H16_A3055, Glyoxalase, Cupriavidus necator

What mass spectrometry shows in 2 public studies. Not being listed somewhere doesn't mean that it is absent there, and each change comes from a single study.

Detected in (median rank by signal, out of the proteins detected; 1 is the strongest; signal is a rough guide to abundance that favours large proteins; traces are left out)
cultured cells: rank 620 of 4100 (1 study)

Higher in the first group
5% CO2 vs 0.05% CO2, in Cupriavidus necator H16 strain 2071 autotrophic cultures: 2.2x (n=3)

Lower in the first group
dilution rate 0.25 per h vs 0.05 per h, both fructose-limited, in Cupriavidus necator H16 cells from substrate-limited chemostats: 5x (n=4)
dilution rate 0.25 per h vs 0.05 per h, both formate-limited, in Cupriavidus necator H16 cells from substrate-limited chemostats: 8.8x (n=4)